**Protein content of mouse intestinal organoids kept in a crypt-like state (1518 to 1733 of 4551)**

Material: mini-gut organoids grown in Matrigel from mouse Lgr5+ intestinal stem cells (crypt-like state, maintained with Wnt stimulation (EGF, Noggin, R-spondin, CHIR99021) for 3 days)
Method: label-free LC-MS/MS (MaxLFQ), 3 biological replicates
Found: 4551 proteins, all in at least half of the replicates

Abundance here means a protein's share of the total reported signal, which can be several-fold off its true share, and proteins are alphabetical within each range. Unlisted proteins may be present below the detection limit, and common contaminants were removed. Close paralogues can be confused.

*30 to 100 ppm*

| symbol | accession |
| --- | --- |
| Aaas | P58742 |
| Abcc3 | B2RX12 |
| Acbd3 | Q8BMP6 |
| Acp1 | Q9D358 |
| Acss2 | Q9QXG4 |
| Add3 | Q9QYB5 |
| Adgrg7 | Q8BM96 |
| Adrm1 | Q9JKV1 |
| Ahctf1 | Q8CJF7 |
| Akap8 | Q9DBR0 |
| Alad | P10518 |
| Ankfy1 | Q810B6 |
| Ap1m2 | Q9WVP1 |
| Apmap | Q9D7N9 |
| Arf5 | P84084 |
| Arf6 | P62331 |
| Arhgap5 | P97393 |
| Arid1a | A2BH40 |
| Atp6v1g1 | Q9CR51 |
| Atp6v1h | Q8BVE3 |
| B4galnt1 | Q09200 |
| Bag6 | Q9Z1R2 |
| Bckdk | O55028 |
| Blvra | Q9CY64 |
| Blvrb | Q923D2 |
| Btf3l4 | Q9CQH7 |
| Cab39 | Q06138 |
| Celf1 | P28659 |
| Chp1 | P61022 |
| Clca3a1 | Q9QX15 |
| Clpp | O88696 |
| Coa3 | Q9D2R6 |
| Cops2 | P61202 |
| Coq9 | Q8K1Z0 |
| Coro2a | Q8C0P5 |
| Cstb | Q62426 |
| Ctsa | P16675 |
| Ctsc | P97821 |
| Ctsh | P49935 |
| Cxadr | P97792 |
| Cyp2c55 | Q9D816 |
| Cyp2j6 | O54750 |
| Cyp2s1 | Q9DBX6 |
| Cyp3a13 | Q64464 |
| Dhodh | O35435 |
| Dhrs7 | Q9CXR1 |
| Dhrs7b | Q99J47 |
| Dnajc10 | Q9DC23 |
| Dnajc3 | Q91YW3 |
| Dsc2 | P55292 |
| Dync1li1 | Q8R1Q8 |
| Dynlt1 | P51807 |
| Ebp | P70245 |
| Eea1 | Q8BL66 |
| Efl1 | Q8C0D5 |
| Eif2b1 | Q99LC8 |
| Emc8 | O70378 |
| Emd | O08579 |
| Esyt1 | Q3U7R1 |
| Faah | O08914 |
| Fabp5 | Q05816 |
| Fkbp2 | P45878 |
| Fkbp8 | O35465 |
| Ftl1 | P29391 |
| Gadd45gip1 | Q9CR59 |
| Gak | Q99KY4 |
| Galm | Q8K157 |
| Gar1 | Q9CY66 |
| Gcdh | Q60759 |
| Gdpd1 | Q9CRY7 |
| Ggh | Q9Z0L8 |
| Gipc2 | Q9Z2H7 |
| Glul | P15105 |
| Golga2 | Q921M4 |
| Gstm2 | P15626 |
| Hdhd3 | Q9CYW4 |
| Hells | Q60848 |
| Herc4 | Q6PAV2 |
| Hgs | Q99LI8 |
| Hibadh | Q99L13 |
| Hkdc1 | Q91W97 |
| Hmgcl | P38060 |
| Hmgcs1 | Q8JZK9 |
| Hspa14 | Q99M31 |
| Hspg2 | Q05793 |
| Ints7 | Q7TQK1 |
| Ipo4 | Q8VI75 |
| Irf2bp2 | E9Q1P8 |
| Ist1 | Q9CX00 |
| Kdm1a | Q6ZQ88 |
| Kpna4 | O35343 |
| Lamtor1 | Q9CQ22 |
| Lcp1 | Q61233 |
| Lin7c | O88952 |
| Llgl2 | Q3TJ91 |
| Lpp | Q8BFW7 |
| Lypla1 | P97823 |
| Mal2 | Q8BI08 |
| Mat2b | Q99LB6 |
| Mesd | Q9ERE7 |
| Mettl1 | Q9Z120 |
| Mgst1 | Q91VS7 |
| Mia2 | Q91ZV0 |
| Mrpl16 | Q99N93 |
| Mrpl21 | Q9D1N9 |
| Mrpl24 | Q9CQ06 |
| Mrpl43 | Q99N89 |
| Mrpl47 | Q8K2Y7 |
| Mrps15 | Q9DC71 |
| Mrps18b | Q99N84 |
| Mrps23 | Q8VE22 |
| Mthfd2 | P18155 |
| Mtx1 | P47802 |
| Myo1e | E9Q634 |
| Naa50 | Q6PGB6 |
| Naxd | Q9CZ42 |
| Ncbp1 | Q3UYV9 |
| Nceh1 | Q8BLF1 |
| Nckap1 | P28660 |
| Ndc1 | Q8VCB1 |
| Ndufa7 | Q9Z1P6 |
| Ndufb11 | O09111 |
| Ndufb6 | Q3UIU2 |
| Ndufb8 | Q9D6J5 |
| Ndufs6 | P52503 |
| Nfs1 | Q9Z1J3 |
| Nifk | Q91VE6 |
| Nipsnap1 | O55125 |
| Noc2l | Q9WV70 |
| Nup188 | Q6ZQH8 |
| Nup35 | Q8R4R6 |
| Ociad1 | Q9CRD0 |
| Ostc | Q78XF5 |
| Oxsr1 | Q6P9R2 |
| Pafah1b2 | Q61206 |
| Papss2 | O88428 |
| Pbdc1 | Q9D0B6 |
| Pcbd1 | P61458 |
| Pcyox1l | Q8C7K6 |
| Pcyt2 | Q922E4 |
| Pdia5 | Q921X9 |
| Pex14 | Q9R0A0 |
| Phf5a | P83870 |
| Polb | Q8K409 |
| Pold1 | P52431 |
| Poldip2 | Q91VA6 |
| Polr2e | Q80UW8 |
| Polr2h | Q923G2 |
| Ppm1h | Q3UYC0 |
| Ppp1r7 | Q3UM45 |
| Preb | Q9WUQ2 |
| Prom1 | O54990 |
| Prpf3 | Q922U1 |
| Prpf38b | Q80SY5 |
| Prps2 | Q9CS42 |
| Pspc1 | Q8R326 |
| Ptgr3 | Q8BGC4 |
| Rab21 | P35282 |
| Rabep1 | O35551 |
| Rae1 | Q8C570 |
| Rdh10 | Q8VCH7 |
| Rfc4 | Q99J62 |
| Rhog | P84096 |
| Rnf213 | E9Q555 |
| Rock2 | P70336 |
| Rpl39 | P62892 |
| Rrp1b | Q91YK2 |
| Scpep1 | Q920A5 |
| Sec11a | Q9R0P6 |
| Sec62 | Q8BU14 |
| Sf3a2 | Q62203 |
| Slc16a3 | P57787 |
| Slc25a12 | Q8BH59 |
| Slc25a15 | Q9WVD5 |
| Slc25a20 | Q9Z2Z6 |
| Smarce1 | O54941 |
| Smchd1 | Q6P5D8 |
| Snx6 | Q6P8X1 |
| Spcs3 | Q6ZWQ7 |
| Src | P05480 |
| Stk24 | Q99KH8 |
| Supt6h | Q62383 |
| Taok3 | Q8BYC6 |
| Tars2 | Q3UQ84 |
| Tfam | P40630 |
| Timm8a1 | Q9WVA2 |
| Tjp3 | Q9QXY1 |
| Tmem214 | Q8BM55 |
| Tmem254 | P0DN89 |
| Tmx1 | Q8VBT0 |
| Tnks1bp1 | P58871 |
| Tnpo3 | Q6P2B1 |
| Tomm34 | Q9CYG7 |
| Tpd52l2 | Q9CYZ2 |
| Tpm1 | P58771 |
| Trim25 | Q61510 |
| Trnt1 | Q8K1J6 |
| Tst | P52196 |
| Txndc12 | Q9CQU0 |
| Uap1l1 | Q3TW96 |
| Ubap2 | Q91VX2 |
| Ube2k | P61087 |
| Ufl1 | Q8CCJ3 |
| Ugt2a3 | Q8BWQ1 |
| Usp10 | P52479 |
| Utp15 | Q8C7V3 |
| Vps29 | Q9QZ88 |
| Wdr12 | Q9JJA4 |
| Wdr3 | Q8BHB4 |
| Xab2 | Q9DCD2 |
| Xpo5 | Q924C1 |
| Xpo7 | Q9EPK7 |
| Xrcc6 | P23475 |
| Zc3h15 | Q3TIV5 |
| Zc3h18 | Q0P678 |
| Zyx | Q62523 |